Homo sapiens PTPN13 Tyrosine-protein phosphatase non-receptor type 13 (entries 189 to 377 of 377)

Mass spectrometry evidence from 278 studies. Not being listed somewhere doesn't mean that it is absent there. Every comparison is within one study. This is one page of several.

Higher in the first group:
day 9 of differentiation vs day 0 iPSCs [human Ff-I01 iPSCs differentiated into hepatocyte-like cells in 2D culture]: 2.3× (n=3)
day 11 of differentiation vs day 0 iPSCs [human Ff-I01 iPSCs differentiated into hepatocyte-like cells in 2D culture]: 1.8× (n=3)
long-term estrogen-deprived (LTED) vs parental, both serum-starved and unstimulated [human MCF7 breast cancer cells]: 1.7× (n=3)
5 uM brequinar (7 days) vs DMSO [human PaTu-8902 pancreatic cancer cells]: 1.6× (n=3)
10 µM TBBPA vs DMSO (4 days) [in vitro differentiated human SGBS adipocytes]: 1.6× (n=4)
10 µM TCBPA vs DMSO (4 days) [in vitro differentiated human SGBS adipocytes]: 1.7× (n=4)
abrocitinib 4 weeks vs before treatment, lesional skin [skin tape strips from adults with moderate-to-severe atopic dermatitis, abrocitinib arm]: 2.3× (n=11)

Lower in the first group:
CR-1-31-B (10 nM, 36 h) vs DMSO [human A375 melanoma cells]: quantified only in A375 DMSO (n=4)
BRAF-inhibitor-resistant A375R vs parental A375, both DMSO-treated [BRAF-inhibitor-resistant human A375R melanoma cells selected with PLX4032 vs human A375 melanoma cells]: quantified only in A375 DMSO (n=4)
prototypic OROV BeAn infection vs mock [brain organoids derived from human induced pluripotent stem cells]: 1.6× (n=3)
cortical organoids (IDMA medium) vs undifferentiated iPSCs [10-week cortical organoids differentiated from human induced pluripotent stem cells vs human induced pluripotent stem cells (UCLiOO017-A-1 line)]: quantified only in iPSC (n=3)
DAP5 shRNA knockdown vs non-targeting shRNA [human H9 embryonic stem cells grown on Matrigel after passage on mouse feeder fibroblasts]: 1.9× (n=4)
HSV-1 infection 48 h vs 0 h [human gingival fibroblasts cultured in vitro]: 1.7× (n=3)
HSV-1 infection 72 h vs 0 h [human gingival fibroblasts cultured in vitro]: 1.5× (n=3)
TSPAN3 overexpression vs CD63 overexpression [extracellular vesicles from human HEK-293T cells]: 1.6× (n=3)
MG132 vs DMSO in cysteine-free medium [human HEK293T cells]: 2.1× (n=4)
HCMV infection (48 h) vs mock, in wild-type cells [human HFF-1 foreskin fibroblasts]: 2.9× (n=4)
HCMV infection (72 h) vs mock, in wild-type cells [human HFF-1 foreskin fibroblasts]: 5.3× (n=4)
HCMV infection (48 h) vs mock, in ZAP knockout cells [human HFF-1 foreskin fibroblasts]: 2.6× (n=4)
HCMV infection (72 h) vs mock, in ZAP knockout cells [human HFF-1 foreskin fibroblasts]: 4.5× (n=4)
MVA infection (12 h) vs mock-infected [human HFFF-TERT telomerase-immortalised foreskin fibroblasts]: 1.3× (n=2)
MVA infection (18 h) vs mock-infected [human HFFF-TERT telomerase-immortalised foreskin fibroblasts]: 1.4× (n=2)
MVA infection with cytosine arabinoside (18 h) vs mock-infected [human HFFF-TERT telomerase-immortalised foreskin fibroblasts]: 1.4× (n=2)
Torin2 (24 h) vs DMSO [human HMC3 microglial cells]: 1.9× (n=3)
PHD2 and GSTP1 double knockout vs control [human HT29 colorectal cancer cells]: 1.6× (n=3)
DMAG-17 (3 days) vs untreated [proliferative early-passage human IMR90 lung fibroblasts]: 1.9× (n=3)
Ngn2-induced neurons (18 days) vs hiPSCs [human hiPSC-derived Ngn2-induced neurons vs human hiPSCs]: 6.9× (n=2)
day 1 vs day 0 of neuronal differentiation [H9 human embryonic stem cells differentiating into induced neurons by NGN2 induction]: 2.4× (n=2)
day 2 vs day 0 of neuronal differentiation [H9 human embryonic stem cells differentiating into induced neurons by NGN2 induction]: 4.2× (n=2)
day 4 vs day 0 of neuronal differentiation [H9 human embryonic stem cells differentiating into induced neurons by NGN2 induction]: 4.1× (n=2)
day 6 vs day 0 of neuronal differentiation [H9 human embryonic stem cells differentiating into induced neurons by NGN2 induction]: 3.6× (n=2); this study has 3 more such comparisons
lesional psoriasis skin vs healthy control skin [laser-microdissected inner epidermis (excluding stratum corneum) of human skin biopsies]: 1.5× (n=8)
day 60 vs day 5 of maturation, wild type [human iPSC-derived cardiomyocytes]: 8.9× (n=3)
day 60 vs day 5 of maturation, cTnC D65A mutant [human iPSC-derived cardiomyocytes]: 200× (n=3)
iPSC-derived endothelial cells (day 21) vs undifferentiated iPSCs [human iPSC-derived endothelial cells vs human induced pluripotent stem cells]: 11× (n=3)
day 3 of neuronal differentiation vs undifferentiated iPSCs [human KOLF2.1J iPSCs differentiated into neurons in culture]: 3.6× (n=5)
day 7 of neuronal differentiation vs undifferentiated iPSCs [human KOLF2.1J iPSCs differentiated into neurons in culture]: 1.7× (n=5)
day 10 of neuronal differentiation vs undifferentiated iPSCs [human KOLF2.1J iPSCs differentiated into neurons in culture]: 1.7× (n=5)
day 14 of neuronal differentiation vs undifferentiated iPSCs [human KOLF2.1J iPSCs differentiated into neurons in culture]: 2.9× (n=5); this study has 2 more such comparisons
day 1 vs day 0 of doxycycline-induced NGN3 differentiation [human NGN3-inducible iPSC-derived neurons (NGN3m line) differentiated in culture]: 2.2× (n=3)
day 5 vs day 0 of doxycycline-induced NGN3 differentiation [human NGN3-inducible iPSC-derived neurons (NGN3m line) differentiated in culture]: 1.9× (n=3)
day 21 of differentiation vs day 0 iPSCs [human Ff-I01 iPSCs differentiated into hepatocyte-like cells in 2D culture]: 2.1× (n=3)
chronic BRAF-inhibitor resistant vs parental, both DMSO-treated [human K029A melanoma cells]: 2.6× (n=3)
10 nM R1881 vs ethanol vehicle [human LNCaP cells grown in charcoal-stripped serum medium]: 2.2× (n=3)
TGF-β1 (10 days) vs untreated [human MCF10A cells]: 1.9× (n=2)
formalin-fixed paraffin-embedded vs fresh frozen preservation [WHO grade I meningioma tumour tissue from patients]: 1.8× (n=8)
48 h after enzymatic dissociation vs undissociated monolayer [human induced pluripotent stem cell-derived retinal pigment epithelium monolayers]: 1.4× (n=3)
FT671 vs DMSO, undifferentiated [human SH-SY5Y neuroblastoma cells]: 1.8× (n=3)
hypoxia vs normoxia, both at pH 6.4 [human SW1222 colorectal cancer cells]: 1.5× (n=3)
day 60 vs day 40 [intact dorsal forebrain-enriched telencephalic organoids grown from human H9 embryonic stem cells]: 1.8× (n=3)
reconditioning with whole blood vs decellularized [tissue-engineered human veins]: 1.4× (n=15)

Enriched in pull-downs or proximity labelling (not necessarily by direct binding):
CAR-BirA BioID vs control construct [streptavidin pull-downs from human 16HBE bronchial epithelial cells]: quantified only in CAR-BirA (n=4)
FLAG-AK2 pull-down vs empty vector pull-down, both SDA crosslinked in cells [anti-FLAG pull-downs from human 293 cells transfected with FLAG-AK2 vs anti-FLAG pull-downs from human 293 cells transfected with empty vector]: 2.5× (n=3)
wild-type KRAS PhastID pull-down vs no-bait control [PhastID proximity-labeling streptavidin pull-downs from human A549 cells]: 22× (n=3)
KRAS G12C PhastID pull-down vs no-bait control [PhastID proximity-labeling streptavidin pull-downs from human A549 cells]: 19× (n=3)
KRAS G12D PhastID pull-down vs no-bait control [PhastID proximity-labeling streptavidin pull-downs from human A549 cells]: 15× (n=3)
KRAS G12V PhastID pull-down vs no-bait control [PhastID proximity-labeling streptavidin pull-downs from human A549 cells]: 7.8× (n=3)
biotin labeling vs no biotin, both after bafilomycin A1 pretreatment [streptavidin pull-downs from human cells expressing miniTurbo-OPTN-GFP]: 7.2× (n=4)
AXL-BirA-HA pull-down vs BirA-HA alone, both not stimulated [BioID streptavidin pull-downs from human HEK293 cells]: quantified only in AXL bait (n=3)
RNPS1 RRM-TurboID vs NLS-TurboID control [streptavidin pull-downs of biotinylated proteins from human HEK293 Flp-In T-REx cells expressing FLAG-TurboID constructs]: quantified only in RNPS1 RRM (n=4)
EPHB6-BirA*-FLAG pull-down vs YFP-BirA*-FLAG control [streptavidin pull-downs from human Flp-In T-REx HEK293 cells expressing BirA* fusion proteins, treated with tetracycline and biotin]: 14× (n=3)
LYN-miniTurbo pull-down vs GFP-miniTurbo, both DMSO [streptavidin pull-downs of miniTurbo proximity labelling in human Flp-In T-REx 293 cells]: 4.9× (n=3)
BirA*-LSD1 pull-down vs BirA*-NLS [streptavidin pull-downs from human HEK293T cells transiently expressing BirA* fusion proteins]: 3.2× (n=3)
HDAC1-BirA* pull-down vs BirA*-NLS [streptavidin pull-downs from human HEK293T cells transiently expressing BirA* fusion proteins]: 3.7× (n=3)
BirA*-CoREST1 pull-down vs BirA*-NLS [streptavidin pull-downs from human HEK293T cells transiently expressing BirA* fusion proteins]: 2.6× (n=3)
BirA*-PHF21A pull-down vs BirA*-NLS [streptavidin pull-downs from human HEK293T cells transiently expressing BirA* fusion proteins]: 4.9× (n=3)
TRMT112-BirA* pull-down vs eGFP-BirA* [BioID streptavidin pull-downs from human HEK293T cells]: 2.3× (n=5)
EGFR PRM peptide pull-down vs scrambled peptide pull-down [biotinylated peptide pull-downs from human HEK293T cell lysate]: 3× (n=3, technical repeats)
EPHA2-BirA*-FLAG BioID vs YFP-BirA*-FLAG control [streptavidin pull-downs from human HEK293 T-REx cells expressing BirA*-FLAG fusions, induced with tetracycline and treated with biotin]: 12× (n=3)
MCAM-BirA*-HA pull-down vs Lyn11-BirA*-HA pull-down [BioID streptavidin pull-downs from human melanoma cells]: 2.6× (n=3)
IRF9-TurboID vs TurboID-GFP, both with IFN-α2 for 20 min [streptavidin pull-downs of biotinylated proteins from human MRC-5/hTERT lung fibroblasts expressing TurboID fusions]: 3.1× (n=3)
TYK2-TurboID vs TurboID-GFP-NES, no IFN-α2 [streptavidin pull-downs of biotinylated proteins from human MRC-5/hTERT lung fibroblasts expressing TurboID fusions]: 4× (n=3)
TYK2-TurboID vs TurboID-GFP-NES, both with IFN-α2 for 20 min [streptavidin pull-downs of biotinylated proteins from human MRC-5/hTERT lung fibroblasts expressing TurboID fusions]: 6.7× (n=3)
TYK2-TurboID vs TurboID-GFP-NES, both with IFN-α2 for 120 min [streptavidin pull-downs of biotinylated proteins from human MRC-5/hTERT lung fibroblasts expressing TurboID fusions]: 6.1× (n=3)
BirA-KINDLIN3 vs wild type, both without added biotin [streptavidin pull-downs from human NB4 promyelocytic leukemia cells differentiated with ATRA for 7 days]: 3× (n=3)

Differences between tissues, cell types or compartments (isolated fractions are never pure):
late vs early endosomes, infected without amphotericin B [Homo sapiens A549 cells]: 1.7× lower (n=3)
fibroblasts vs iPSCs [Homo sapiens]: 1.5× higher (n=3)
nuclear fraction vs cytoplasmic fraction [Homo sapiens HEK293F cells]: 2.6× higher (n=4)
HLE cells vs PH5CH hepatocytes [Homo sapiens]: 10× higher (n=3)
HT-29 cells vs iPSCs [Homo sapiens]: 1.6× lower (n=3)
HUVECs vs iPSCs [Homo sapiens]: quantified only in iPSC (n=3)
RKO cells vs iPSCs [Homo sapiens]: 11× lower (n=3)
extracellular vesicles vs whole cell lysate [Homo sapiens trophectoderm stem cells]: quantified only in EVs (n=6)

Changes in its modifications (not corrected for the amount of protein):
S1010 phosphorylation (Q12923): 10% serum (10 min) vs untreated [human HaCaT cells]: 9.2× lower (n=4)
S1029 phosphorylation (Q12923): 10% serum (10 min) vs untreated [human cardiac myocytes (HCM) in culture]: 1.6× higher (n=4)
S1033 phosphorylation (Q12923): hypoxia and glucose deprivation vs normoxia and glucose-replete [human 5637 bladder cancer cells]: 2.5× lower (n=3)
S1033 phosphorylation (Q12923): DYRK1A(WT)-SFB overexpression vs parental [human RPE-1 retinal pigment epithelial cells]: 1.7× higher (n=4)
S1033 phosphorylation (Q12923): kinase-dead DYRK1A(K188R)-SFB vs wild-type DYRK1A-SFB overexpression [human RPE-1 retinal pigment epithelial cells]: 1.7× lower (n=4)
S1082 phosphorylation (Q12923): 10% serum (10 min) vs untreated [human cardiac myocytes (HCM) in culture]: 2.1× higher (n=4)
S1082 phosphorylation (Q12923): 1 day vs 0 min of differentiation [human pluripotent stem cells differentiating into cerebral organoids]: 1.3× higher (n=4)
S1085 phosphorylation (Q12923): vvDD-IL2 vaccinia virus infection vs mock [human PANC-1 pancreatic carcinoma cells]: 1.4× higher (n=4)
S1229 phosphorylation (Q12923): 24 h after ionizing irradiation vs not irradiated, scrambled shRNA [human ACHN kidney cancer cells with scrambled shRNA]: 4.4× lower (n=4)
S1229 phosphorylation (Q12923): ionizing irradiation vs not irradiated, RICTOR knockdown [human ACHN kidney cancer cells with RICTOR shRNA]: 2.8× lower (n=4)
S1229 phosphorylation (Q12923): 10% serum (10 min) vs untreated [human ML-1 cells]: 2.9× higher (n=4)
S1232 phosphorylation (Q12923): 24 h after ionizing irradiation vs not irradiated, scrambled shRNA [human ACHN kidney cancer cells with scrambled shRNA]: 4× lower (n=4)
S1232 phosphorylation (Q12923): ionizing irradiation vs not irradiated, RICTOR knockdown [human ACHN kidney cancer cells with RICTOR shRNA]: 2.4× lower (n=4)
S1243 phosphorylation (Q12923): DYRK1A(WT)-SFB overexpression vs parental [human RPE-1 retinal pigment epithelial cells]: 2.3× higher (n=4)
S1243 phosphorylation (Q12923): kinase-dead DYRK1A(K188R)-SFB vs wild-type DYRK1A-SFB overexpression [human RPE-1 retinal pigment epithelial cells]: 1.8× lower (n=4)
S1259 phosphorylation (Q12923): 10% serum (10 min) vs untreated [human HaCaT cells]: 110× higher (n=4)
S1316 phosphorylation (Q12923): differentiated adipocytes (solvent) vs preadipocytes [differentiated human SGBS adipocytes at day 12 vs human SGBS preadipocytes]: quantified only in solvent (n=4)
S1321 phosphorylation (Q12923): differentiated adipocytes (solvent) vs preadipocytes [differentiated human SGBS adipocytes at day 12 vs human SGBS preadipocytes]: 3.3× higher (n=4)
S1344 phosphorylation (Q12923): vvDD-IL2 vaccinia virus infection vs mock [human PANC-1 pancreatic carcinoma cells]: 1.9× higher (n=4)
S1359 phosphorylation (Q12923): 1 day vs 0 min of differentiation [human pluripotent stem cells differentiating into cerebral organoids]: 1.7× higher (n=4)
S1514 phosphorylation (Q12923): 8 days vs 0 min of differentiation [human pluripotent stem cells differentiating into cerebral organoids]: 1.5× higher (n=4)
S1516 phosphorylation (Q12923): 10% serum (10 min) vs untreated [human cardiac myocytes (HCM) in culture]: 4.8× higher (n=4)
S1516 phosphorylation (Q12923): 10% serum (10 min) vs untreated [human HaCaT cells]: 1.7× higher (n=4)
S2032 phosphorylation (Q12923): 10% serum (10 min) vs untreated [human cardiac myocytes (HCM) in culture]: 4.5× lower (n=4)
S2032 phosphorylation (Q12923): 10% serum (10 min) vs untreated [human ML-1 cells]: 3× lower (n=4)
S2032 phosphorylation (Q12923): cisplatin for 24 h vs untreated, V5-CT45 cells [human OVCAR5 ovarian cancer cells]: 2.6× lower (n=4)
S2032 phosphorylation (Q12923): DYRK1B-SFB overexpression (doxycycline, 36 h) vs DYRK1B control line [human RPE1 epithelial cells]: 1.4× higher (n=2)
S2032 phosphorylation (Q12923): DYRK1A(WT)-SFB overexpression vs parental [human RPE-1 retinal pigment epithelial cells]: 2.1× higher (n=4)
S2032 phosphorylation (Q12923): kinase-dead DYRK1A(K188R)-SFB vs wild-type DYRK1A-SFB overexpression [human RPE-1 retinal pigment epithelial cells]: 2× lower (n=4)
S2032 phosphorylation (Q12923): differentiated adipocytes (solvent) vs preadipocytes [differentiated human SGBS adipocytes at day 12 vs human SGBS preadipocytes]: 3.7× higher (n=4)
S2032 phosphorylation (Q12923): 1 day vs 0 min of differentiation [human pluripotent stem cells differentiating into cerebral organoids]: 1.4× higher (n=4)
S2032 phosphorylation (Q12923): 8 days vs 0 min of differentiation [human pluripotent stem cells differentiating into cerebral organoids]: 1.3× lower (n=4)
S2107 phosphorylation (Q12923): DYRK1A(WT)-SFB overexpression vs parental [human RPE-1 retinal pigment epithelial cells]: 4.3× higher (n=4)
S2107 phosphorylation (Q12923): kinase-dead DYRK1A(K188R)-SFB vs wild-type DYRK1A-SFB overexpression [human RPE-1 retinal pigment epithelial cells]: 3.4× lower (n=4)
S214 phosphorylation (Q12923): 10% serum (10 min) vs untreated [human HaCaT cells]: 16× higher (n=4)
S215 phosphorylation (Q12923): trametinib (1 µM, 2 h) vs DMSO [human WM239a melanoma cells stably expressing BRAF V600E]: 6× lower (n=4)
S240 phosphorylation (Q12923): 10% serum (10 min) vs untreated [human ML-1 cells]: 1.5× lower (n=4)
S240 phosphorylation (Q12923): vvDD-IL2 vaccinia virus infection vs mock [human PANC-1 pancreatic carcinoma cells]: 1.5× lower (n=4)
S240 phosphorylation (Q12923): DYRK1B-SFB overexpression (doxycycline, 36 h) vs DYRK1B control line [human RPE1 epithelial cells]: 3.1× higher (n=2)
S240 phosphorylation (Q12923): 1 day vs 0 min of differentiation [human pluripotent stem cells differentiating into cerebral organoids]: 1.3× higher (n=4)
S240 phosphorylation (Q12923): 4 days vs 0 min of differentiation [human pluripotent stem cells differentiating into cerebral organoids]: 1.4× higher (n=4)
S294 phosphorylation (Q12923): 1 day vs 0 min of differentiation [human pluripotent stem cells differentiating into cerebral organoids]: 2.3× higher (n=4)
S294 phosphorylation (Q12923): 4 days vs 0 min of differentiation [human pluripotent stem cells differentiating into cerebral organoids]: 2.9× higher (n=4)
S294 phosphorylation (Q12923): 8 days vs 0 min of differentiation [human pluripotent stem cells differentiating into cerebral organoids]: 1.6× higher (n=4)
S301 phosphorylation (Q12923): 10% serum (10 min) vs untreated [human ML-1 cells]: 1.9× lower (n=4)
S302 phosphorylation (Q12923): 10% serum (10 min) vs untreated [human HaCaT cells]: 8.4× lower (n=4)
S302 phosphorylation (Q12923): 10% serum (10 min) vs untreated [human ML-1 cells]: 30× lower (n=4)
S345 phosphorylation (Q12923): hypoxia and glucose deprivation vs normoxia and glucose-replete [human 5637 bladder cancer cells]: 1.7× higher (n=3)
S345 phosphorylation (Q12923): 10% serum (10 min) vs untreated [human cardiac myocytes (HCM) in culture]: 2.4× higher (n=4)
S345 phosphorylation (Q12923): long-term estrogen-deprived (LTED) vs parental, both serum-starved and unstimulated [human MCF7 breast cancer cells]: 4× higher (n=3)
S345 phosphorylation (Q12923): vvDD-IL2 vaccinia virus infection vs mock [human PANC-1 pancreatic carcinoma cells]: 1.4× higher (n=4)
S348 phosphorylation (Q12923): vvDD-IL2 vaccinia virus infection vs mock [human PANC-1 pancreatic carcinoma cells]: 1.3× higher (n=4)
S442 phosphorylation (Q12923): 10% serum (10 min) vs untreated [human cardiac myocytes (HCM) in culture]: 33× higher (n=4)
S442 phosphorylation (Q12923): 10% serum (10 min) vs untreated [human DLD-1 cells]: 7.9× higher (n=4)
S442 phosphorylation (Q12923): 10% serum (10 min) vs untreated [human HaCaT cells]: 6.9× higher (n=4)
S442 phosphorylation (Q12923): 10% serum (10 min) vs untreated [human ML-1 cells]: 40× higher (n=4)
S454 phosphorylation (Q12923): 10% serum (10 min) vs untreated [human HaCaT cells]: 47× higher (n=4)
S454 phosphorylation (Q12923): vvDD-IL2 vaccinia virus infection vs mock [human PANC-1 pancreatic carcinoma cells]: 1.6× higher (n=4)
S499 and/or S502 phosphorylation (Q12923): monkeypox virus infection (24 h) vs mock [human foreskin fibroblast HFF-1 cells]: 2.6× lower (n=5)
S89 phosphorylation (Q12923): 10% serum (10 min) vs untreated [human cardiac myocytes (HCM) in culture]: 2.3× higher (n=4)
S89 phosphorylation (Q12923): 10% serum (10 min) vs untreated [human HaCaT cells]: 2× higher (n=4)
S890 phosphorylation (Q12923): PIM3 overexpression vs control [human liver cancer cells]: 1.7× lower (n=3)
S890 phosphorylation (Q12923): 1 day vs 0 min of differentiation [human pluripotent stem cells differentiating into cerebral organoids]: 1.4× higher (n=4)
S897 phosphorylation (Q12923): 10% serum (10 min) vs untreated [human HaCaT cells]: 1.8× higher (n=4)
S908 phosphorylation (Q12923): SARS-CoV-2 infection (24 h) vs mock [human A549-ACE2 cells]: 1.7× lower (n=3)
S908 phosphorylation (Q12923): 10% serum (10 min) vs untreated [human cardiac myocytes (HCM) in culture]: 1.5× lower (n=4)
S908 phosphorylation (Q12923): monkeypox virus infection (12 h) vs mock [human foreskin fibroblast HFF-1 cells]: 3.5× lower (n=5)
S908 phosphorylation (Q12923): monkeypox virus infection (24 h) vs mock [human foreskin fibroblast HFF-1 cells]: 3.2× lower (n=5)
S908 phosphorylation (Q12923): 10% serum (10 min) vs untreated [human ML-1 cells]: 2× lower (n=4)
S908 phosphorylation (Q12923): differentiated adipocytes (solvent) vs preadipocytes [differentiated human SGBS adipocytes at day 12 vs human SGBS preadipocytes]: 2.9× lower (n=4)
S908 phosphorylation (Q12923): 1Ins analog (10 nM, 15 min) vs unstimulated [human SH-SY5Y neuroblastoma cells, serum-starved for 4 h]: 2.8× lower (n=6)
S908 phosphorylation (Q12923): 4 days vs 0 min of differentiation [human pluripotent stem cells differentiating into cerebral organoids]: 1.3× higher (n=4)
S911 phosphorylation (Q12923): SARS-CoV-2 infection (24 h) vs mock [human A549-ACE2 cells]: 1.6× lower (n=3)
S911 phosphorylation (Q12923): monkeypox virus infection (12 h) vs mock [human foreskin fibroblast HFF-1 cells]: 3.2× lower (n=5)
S911 phosphorylation (Q12923): monkeypox virus infection (24 h) vs mock [human foreskin fibroblast HFF-1 cells]: 3× lower (n=5)
S911 phosphorylation (Q12923): cisplatin for 24 h vs untreated, V5-CT45 cells [human OVCAR5 ovarian cancer cells]: 1.8× higher (n=4)
S911 phosphorylation (Q12923): DYRK1B-SFB overexpression (doxycycline, 36 h) vs DYRK1B control line [human RPE1 epithelial cells]: 1.7× lower (n=2)
S911 phosphorylation (Q12923): 1 day vs 0 min of differentiation [human pluripotent stem cells differentiating into cerebral organoids]: 1.4× higher (n=4)
S911 phosphorylation (Q12923): 4 days vs 0 min of differentiation [human pluripotent stem cells differentiating into cerebral organoids]: 1.5× higher (n=4)
S914 phosphorylation (Q12923): 10% serum (10 min) vs untreated [human ML-1 cells]: 3.4× lower (n=4)
S915 phosphorylation (Q12923): 10% serum (10 min) vs untreated [human ML-1 cells]: 27× higher (n=4)
S926 phosphorylation (Q12923): 10% serum (10 min) vs untreated [human cardiac myocytes (HCM) in culture]: 2.6× higher (n=4)
S926 phosphorylation (Q12923): vvDD-IL2 vaccinia virus infection vs mock [human PANC-1 pancreatic carcinoma cells]: 1.9× higher (n=4)
S926 phosphorylation (Q12923): 1 day vs 0 min of differentiation [human pluripotent stem cells differentiating into cerebral organoids]: 1.5× higher (n=4)
S926 phosphorylation (Q12923): 4 days vs 0 min of differentiation [human pluripotent stem cells differentiating into cerebral organoids]: 1.3× higher (n=4)
S938 phosphorylation (Q12923): 10% serum (10 min) vs untreated [human DLD-1 cells]: 1.9× lower (n=4)
S938 phosphorylation (Q12923): 10% serum (10 min) vs untreated [human ML-1 cells]: 1.9× lower (n=4)
S941 phosphorylation (Q12923): Humanin (200 nM, 12 h) vs untreated [patient-derived glioblastoma stem-like cells grown in culture]: 2.5× lower (n=3)
S969 phosphorylation (Q12923): hypoxia and glucose deprivation vs normoxia and glucose-replete [human 5637 bladder cancer cells]: 1.9× higher (n=3)
S969 phosphorylation (Q12923): CT45 siRNA vs control siRNA, untreated [human 59M ovarian cancer cells]: 2.2× lower (n=4)
S969 phosphorylation (Q12923): 10% serum (10 min) vs untreated [human ML-1 cells]: 1.6× lower (n=4)
S969 phosphorylation (Q12923): cisplatin for 24 h vs untreated, V5-CT45 cells [human OVCAR5 ovarian cancer cells]: 1.9× lower (n=4)
S969 phosphorylation (Q12923): 1 day vs 0 min of differentiation [human pluripotent stem cells differentiating into cerebral organoids]: 1.7× higher (n=4)
S969 phosphorylation (Q12923): DYRK1A knockdown (doxycycline 72 h) vs same cells without doxycycline [human U251 glioblastoma cells carrying doxycycline-inducible shRNA]: 3.1× lower (n=4)
T1188 phosphorylation (Q12923): 10% serum (10 min) vs untreated [human cardiac myocytes (HCM) in culture]: 6.7× higher (n=4)
T1188 phosphorylation (Q12923): 10% serum (10 min) vs untreated [human HaCaT cells]: 23× higher (n=4)
T1193 phosphorylation (Q12923): vvDD-IL2 vaccinia virus infection vs mock [human PANC-1 pancreatic carcinoma cells]: 1.5× higher (n=4)
T1464 phosphorylation (Q12923): 10% serum (10 min) vs untreated [human cardiac myocytes (HCM) in culture]: 19× higher (n=4)
T1464 phosphorylation (Q12923): Prostetin (250 nM, 1 h) vs DMSO, both stimulated with bFGF [human D425 medulloblastoma cells]: 1.3× lower (n=3)
T1464 phosphorylation (Q12923): 10% serum (10 min) vs untreated [human DLD-1 cells]: 12× higher (n=4)
T1464 phosphorylation (Q12923): 10% serum (10 min) vs untreated [human HaCaT cells]: 36× higher (n=4)
T1464 phosphorylation (Q12923): 10% serum (10 min) vs untreated [human ML-1 cells]: 6× higher (n=4)
T1468 phosphorylation (Q12923): 10% serum (10 min) vs untreated [human ML-1 cells]: 10× higher (n=4)
T320 phosphorylation (Q12923): Prostetin (250 nM, 1 h) vs DMSO, both stimulated with bFGF [human D425 medulloblastoma cells]: 1.6× lower (n=3)
T508 phosphorylation (Q12923): 10% serum (10 min) vs untreated [human ML-1 cells]: 1.8× higher (n=4)
T916 phosphorylation (Q12923): 10% serum (10 min) vs untreated [human cardiac myocytes (HCM) in culture]: 1.7× higher (n=4)